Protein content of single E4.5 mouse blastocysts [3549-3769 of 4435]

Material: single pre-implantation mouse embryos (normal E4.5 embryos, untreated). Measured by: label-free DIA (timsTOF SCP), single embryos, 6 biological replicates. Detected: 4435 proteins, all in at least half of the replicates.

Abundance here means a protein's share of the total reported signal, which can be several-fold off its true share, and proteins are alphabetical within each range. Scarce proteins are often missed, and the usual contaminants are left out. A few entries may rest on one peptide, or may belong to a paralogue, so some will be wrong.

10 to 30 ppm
Actin-binding LIM protein 2 (Ablim2) [Q8BL65]; Active breakpoint cluster region-related protein (Abr) [Q5SSL4]; Alpha-centractin (Actr1a) [P61164]; Actin-related protein 5 (Actr5) [Q80US4]; tRNA-specific adenosine deaminase 1 (Adat1) [Q9JHI2]; Adenylosuccinate synthetase isozyme 1 (Adss1) [P28650]; Zinc finger protein AEBP2 (Aebp2) [Q9Z248]; 1-acyl-sn-glycerol-3-phosphate acyltransferase alpha (Agpat1) [O35083]; Adenylate kinase isoenzyme 1 (Ak1) [Q9R0Y5]; A-kinase anchor protein 10, mitochondrial (Akap10) [O88845]; Aprataxin and PNK-like factor (Aplf) [Q9D842]; Rho GTPase-activating protein 27 (Arhgap27) [A2AB59]; Rho guanine nucleotide exchange factor 2 (Arhgef2) [Q60875]; E3 ubiquitin-protein ligase ARIH2 (Arih2) [Q9Z1K6]; Activating signal cointegrator 1 complex subunit 1 (Ascc1) [Q9D8Z1]; Activating signal cointegrator 1 complex subunit 2 (Ascc2) [Q91WR3]; Outer mitochondrial transmembrane helix translocase (Atad1) [Q9D5T0]; Cysteine protease ATG4B (Atg4b) [Q8BGE6].
Ataxin-3 (Atxn3) [Q9CVD2]; Bublin coiled-coil protein (Bbln) [P58686]; Branched-chain alpha-ketoacid dehydrogenase kinase (Bckdk) [O55028]; Myc box-dependent-interacting protein 1 (Bin1) [O08539]; Dual E2 ubiquitin-conjugating enzyme/E3 ubiquitin-protein ligase BIRC6 (Birc6) [O88738]; Bleomycin hydrolase (Blmh) [Q8R016]; Bridge-like lipid transfer protein family member 1 (Bltp1) [A2AAE1]; BRO1 domain-containing protein BROX (Brox) [Q8K2Q7]; Carbonic anhydrase 4 (Ca4) [Q64444]; Caldesmon 1 (Cald1) [E9QA16]; Calcium/calmodulin-dependent protein kinase type II subunit gamma (Camk2g) [Q923T9]; Probable cysteine--tRNA ligase, mitochondrial (Cars2) [Q8BYM8]; Coiled-coil domain-containing protein 167 (Ccdc167) [Q9D162]; Coiled-coil domain-containing protein 186 (Ccdc186) [Q8C9S4]; Coiled-coil domain-containing protein 90B, mitochondrial (Ccdc90b) [Q8C3X2]; Cyclin-T1 (Ccnt1) [Q9QWV9]; Anaphase-promoting complex subunit CDC26 (Cdc26) [Q99JP4]; Ubiquitin-conjugating enzyme E2 R1 (Cdc34) [Q8CFI2].
Cdc42 effector protein 4 (Cdc42ep4) [Q9JM96]; Borealin (Cdca8) [Q8BHX3]; Centrin-2 (Cetn2) [Q9R1K9]; Cytosolic iron-sulfur assembly component 3 (Ciao3) [Q7TMW6]; Cytoskeleton-associated protein 5 (Ckap5) [A2AGT5]; Calmin (Clmn) [Q8C5W0]; C-Maf-inducing protein (Cmip) [Q9D486]; Coilin (Coil) [Q5SU73]; COP9 signalosome complex subunit 7b (Cops7b) [Q8BV13]; Serine/threonine-protein phosphatase CPPED1 (Cpped1) [Q8BFS6]; Probable ATP-dependent RNA helicase DDX20 (Ddx20) [Q9JJY4]; ATP-dependent RNA helicase DDX3Y (Ddx3y) [Q62095]; ATP-dependent RNA helicase DDX50 (Ddx50) [Q99MJ9]; Dehydrogenase/reductase SDR family member 4 (Dhrs4) [Q99LB2]; Pre-mRNA-splicing factor ATP-dependent RNA helicase DHX16 (Dhx16) [G3X8X0]; Disks large-associated protein 4 (Dlgap4) [B1AZP2]; DnaJ homolog subfamily C member 21 (Dnajc21) [E9Q8D0]; Dynamin-3 (Dnm3) [Q8BZ98].
Dual specificity protein phosphatase (Dusp9) [Q7TNL7]; Dynein light chain 1, cytoplasmic (Dynll1) [P63168]; Dynein light chain Tctex-type 1 (Dynlt1) [P51807]; Histone-lysine N-methyltransferase EHMT1 (Ehmt1) [Q5DW34]; Probable RNA-binding protein EIF1AD (Eif1ad) [Q3THJ3]; Eukaryotic translation initiation factor 1A, X-chromosomal (Eif1ax) [Q8BMJ3]; Eukaryotic translation initiation factor 4E type 2 (Eif4e2) [Q8BMB3]; Eukaryotic translation initiation factor 4E transporter (Eif4enif1) [Q9EST3]; Ectonucleotide pyrophosphatase/phosphodiesterase family member 1 (Enpp1) [P06802]; Protein EOLA1 (Eola1) [Q9D1F3]; Epsin-1 (Epn1) [Q80VP1]; Epidermal growth factor receptor substrate 15 (Eps15) [P42567]; Exosome complex exonuclease RRP42 (Exosc7) [Q9D0M0]; FAS-associated death domain protein (Fadd) [Q61160]; Protein FAM83H (Fam83h) [Q148V8]; Protein FAM91A1 (Fam91a1) [Q3UVG3]; Ferritin heavy chain (Fth1) [P09528]; Alpha-ketoglutarate-dependent dioxygenase FTO (Fto) [Q8BGW1].
FXYD domain-containing ion transport regulator (Fxyd4) [A0A0N4SVY0]; Ganglioside-induced differentiation-associated protein 2 (Gdap2) [Q9DBL2]; Cytokine-like nuclear factor N-PAC (Glyr1) [Q922P9]; Glucosamine-6-phosphate deaminase 2 (Gnpda2) [Q9CRC9]; Golgi SNAP receptor complex member 1 (Gosr1) [O88630]; Glutathione S-transferase Mu 5 (Gstm5) [P48774]; General transcription factor IIE subunit 1 (Gtf2e1) [Q9D0D5]; GTP-binding protein 1 (Gtpbp1) [O08582]; Lymphocyte-specific helicase (Hells) [Q60848]; Probable E3 ubiquitin-protein ligase HERC4 (Herc4) [Q6PAV2]; Hexokinase-1 (Hk1) [P17710]; Protein Hook homolog 3 (Hook3) [Q8BUK6]; Very-long-chain 3-oxoacyl-CoA reductase (Hsd17b12) [O70503]; Intraflagellar transport protein 25 homolog (Ift25) [Q9D6H2]; Integrator complex subunit 3 (Ints3) [Q7TPD0]; Iron-responsive element-binding protein 2 (Ireb2) [Q811J3]; Integrin alpha-3 (Itga3) [Q62470]; Protein Jade-1 (Jade1) [Q6ZPI0].
Probable JmjC domain-containing histone demethylation protein 2C (Jmjd1c) [Q69ZK6]; Serine beta-lactamase-like protein LACTB, mitochondrial (Lactb) [Q9EP89]; Lysocardiolipin acyltransferase 1 (Lclat1) [Q3UN02]; Galectin-related protein (Lgalsl) [Q8VED9]; Melanoma-associated antigen D1 (Maged1) [Q9QYH6]; Epididymis-specific alpha-mannosidase (Man2b2) [O54782]; Mesencephalic astrocyte-derived neurotrophic factor (Manf) [Q9CXI5]; Mitogen-activated protein kinase kinase kinase 7 (Map3k7) [Q62073]; MAP7 domain-containing protein 3 (Map7d3) [A2AEY4]; Methionine--tRNA ligase, mitochondrial (Mars2) [Q499X9]; Midasin (Mdn1) [A2ANY6]; Mediator of RNA polymerase II transcription subunit 8 (Med8) [Q9D7W5]; Myocyte-specific enhancer factor 2D (Mef2d) [Q63943]; Methionine aminopeptidase 1D, mitochondrial (Metap1d) [Q9CPW9]; Mitochondrial intermediate peptidase (Mipep) [A6H611]; ER membrane protein complex subunit 5 (Mmgt1) [Q8K273]; MOB kinase activator 2 (Mob2) [Q8VI63]; Mannosyl-oligosaccharide glucosidase (Mogs) [Q80UM7].
DNA-3-methyladenine glycosylase (Mpg) [Q04841]; Myocardin-related transcription factor A (Mrtfa) [Q8K4J6]; Mitochondrial fission regulator 1-like (Mtfr1l) [Q9CWE0]; Protein MTSS 1 (Mtss1) [Q8R1S4]; N-acylethanolamine-hydrolyzing acid amidase (Naaa) [Q9D7V9]; Probable N-acetyltransferase 14 (Nat14) [Q8BVG8]; Alpha/beta-tubulin-N-acetyltransferase 9 (Nat9) [Q3UG98]; Neutral cholesterol ester hydrolase 1 (Nceh1) [Q8BLF1]; NADH dehydrogenase [ubiquinone] 1 alpha subcomplex subunit 1 (Ndufa1) [O35683]; Protein NEDD1 (Nedd1) [P33215]; Serine/threonine-protein kinase Nek9 (Nek9) [Q8K1R7]; Transcriptional repressor NF-X1 (Nfx1) [B1AY10]; Neugrin (Ngrn) [Q99KS2]; NF-kappa-B-activating protein (Nkap) [Q9D0F4]; NK-tumor recognition protein (Nktr) [P30415]; NACHT, LRR and PYD domains-containing protein 14 (Nlrp14) [Q6B966]; Ribosyldihydronicotinamide dehydrogenase [quinone] (Nqo2) [Q9JI75]; Nuclear respiratory factor 1 (Nrf1) [Q9WU00].
N-terminal Xaa-Pro-Lys N-methyltransferase 1 (Ntmt1) [Q8R2U4]; NTF2-related export protein 1 (Nxt1) [Q9QZV9]; Oxysterol-binding protein-related protein 11 (Osbpl11) [Q8CI95]; Oxysterol-binding protein-related protein 8 (Osbpl8) [B9EJ86]; Oxysterol-binding protein-related protein 9 (Osbpl9) [A2A8Z1]; PABIR family member 2 (Pabir2) [Q6NZE7]; Bifunctional 3'-phosphoadenosine 5'-phosphosulfate synthase 1 (Papss1) [Q60967]; Probable proline--tRNA ligase, mitochondrial (Pars2) [Q8CFI5]; Retinal rod rhodopsin-sensitive cGMP 3',5'-cyclic phosphodiesterase subunit delta (Pde6d) [O55057]; [Pyruvate dehydrogenase (acetyl-transferring)] kinase isozyme 1, mitochondrial (Pdk1) [Q8BFP9]; PHD finger protein 23 (Phf23) [Q8BSN5]; Type 1 phosphatidylinositol 4,5-bisphosphate 4-phosphatase (Pip4p1) [Q3TWL2]; PMS1 homolog 1, mismatch repair system component (Pms1) [Q8K119]; Arginine/serine-rich protein PNISR (Pnisr) [A2AJT4]; Suppressor of SWI4 1 homolog (Ppan) [Q91YU8]; Serine/threonine-protein phosphatase 2A 56 kDa regulatory subunit epsilon isoform (Ppp2r5e) [Q61151]; Serine/threonine-protein phosphatase 4 regulatory subunit 3B (Ppp4r3b) [Q922R5]; Protease-associated domain-containing protein 1 (Pradc1) [Q9D9N8].
PRKR-interacting protein 1 (Prkrip1) [Q9CWV6]; Homologous-pairing protein 2 homolog (Psmc3ip) [O35047]; Prostaglandin E synthase 2 (Ptges2) [Q8BWM0]; Receptor-type tyrosine-protein phosphatase N2 (Ptprn2) [P80560]; PX domain-containing protein kinase-like protein (Pxk) [Q8BX57]; Splicing factor C9orf78 homolog (Q3TQI7); Ras-related protein Rab-17 (Rab17) [P35292]; Ras-related protein Rab-22A (Rab22a) [P35285]; Ras-related protein Rab-23 (Rab23) [P35288]; Prenylated Rab acceptor protein 1 (Rabac1) [Q9Z0S9]; Rab GTPase-binding effector protein 2 (Rabep2) [Q91WG2]; Rab GTPase-activating protein 1 (Rabgap1) [A2AWA9]; UV excision repair protein RAD23 homolog B (Rad23b) [P54728]; RNA 3'-terminal phosphate cyclase-like protein (Rcl1) [Q9JJT0]; Retinol dehydrogenase 13 (Rdh13) [Q8CEE7]; Required for excision 1-B domain-containing protein (Rex1bd) [Q9CYZ6]; E3 ubiquitin-protein ligase RNF114 (Rnf114) [Q9ET26]; Ribonuclease P protein subunit p14 (Rpp14) [Q9CQH8].
Pseudouridylate synthase RPUSD2 (Rpusd2) [Q149F1]; Serine/Arginine-related protein 53 (Rsrc1) [Q9DBU6]; RUS family member 1 (Rusf1) [A0A0R4J0B5]; Protein S100-A13 (S100a13) [P97352]; Phosphatidylinositol-3-phosphatase SAC1 (Sacm1l) [Q9EP69]; Secretory carrier-associated membrane protein 4 (Scamp4) [Q9JKV5]; SCY1-like protein 2 (Scyl2) [Q8CFE4]; SH3 domain-binding protein 1 (Sh3bp1) [P55194]; Protein SHQ1 homolog (Shq1) [Q7TMX5]; Nucleotide exchange factor SIL1 (Sil1) [Q9EPK6]; Electrogenic aspartate/glutamate antiporter SLC25A13, mitochondrial (Slc25a13) [Q9QXX4]; Mitochondrial glutamate carrier 1 (Slc25a22) [Q9D6M3]; Sodium-dependent multivitamin transporter (Slc5a6) [Q5U4D8]; Beta-2-syntrophin (Sntb2) [Q61235]; SPARC (Sparc) [P07214]; Kinetochore protein Spc24 (Spc24) [Q9D083]; Sequestosome-1 (Sqstm1) [Q64337]; Snf2-related CREBBP activator protein (Srcap) [A0A087WNL7].
Signal recognition particle subunit SRP72 (Srp72) [F8VQC1]; RNA polymerase II subunit A C-terminal domain phosphatase SSU72 (Ssu72) [Q9CY97]; Syntaxin-6 (Stx6) [Q9JKK1]; SUN domain-containing protein 1 (Sun1) [Q9D666]; Sulfite oxidase, mitochondrial (Suox) [Q8R086]; DNA repair protein SWI5 homolog (Swi5) [Q8K3D3]; Synergin gamma (Synrg) [Q5SV85]; TGF-beta-activated kinase 1 and MAP3K7-binding protein 1 (Tab1) [Q8CF89]; Transforming acidic coiled-coil-containing protein 2 (Tacc2) [Q9JJG0]; Transcriptional adapter 3 (Tada3) [Q8R0L9]; Protein TASOR (Tasor) [Q69ZR9]; TBC1 domain family member 5 (Tbc1d5) [Q80XQ2]; Transcription elongation factor, mitochondrial (Tefm) [Q5SSK3]; Thymocyte nuclear protein 1 (Thyn1) [Q91YJ3]; Thymidine kinase, cytosolic (Tk1) [P04184]; Transmembrane protein 106B (Tmem106b) [Q80X71]; Transmembrane protein 230 (Tmem230) [Q8CIB6]; Cell cycle control protein 50B (Tmem30b/Tmem30a) [Q8BHG3].
TSC22 domain family protein 1 (Tsc22d1) [P62500]; TSC22 domain family protein 4 (Tsc22d4) [Q9EQN3]; Alpha-taxilin (Txlna) [Q6PAM1]; UDP-N-acetylhexosamine pyrophosphorylase (Uap1) [Q91YN5]; Ubiquitin-associated domain-containing protein 1 (Ubac1) [Q8VDI7]; UBX domain-containing protein 2A (Ubxn2a) [Q99KJ0]; UBX domain-containing protein 6 (Ubxn6) [Q99PL6]; Uracil-DNA glycosylase (Ung) [P97931]; Upstream stimulatory factor 2 (Usf2) [Q64705]; Utrophin (Utrn) [E9Q6R7]; Transcription cofactor vestigial-like protein 4 (Vgll4) [Q80V24]; Vacuolar protein sorting-associated protein 16 homolog (Vps16) [Q920Q4]; Tryptophan--tRNA ligase, mitochondrial (Wars2) [Q9CYK1]; WASH complex subunit 3 (Washc3) [Q9CR27]; WASH complex subunit 5 (Washc5) [Q8C2E7]; WD repeat domain 36 (Wdr36) [Q3TA68]; WD repeat domain phosphoinositide-interacting protein 3 (Wdr45b) [Q9CR39]; WD repeat-containing protein 46 (Wdr46) [Q9Z0H1].
YEATS domain-containing protein 2 (Yeats2) [Q3TUF7]; Protein yippee-like 5 (Ypel5) [P62700]; Zinc finger BED domain-containing protein 3 (Zbed3) [Q9D0L1]; Zinc finger protein 825 (Zfp825) [A0A1Y7VK00]; Protein zwilch homolog (Zwilch) [Q8R060].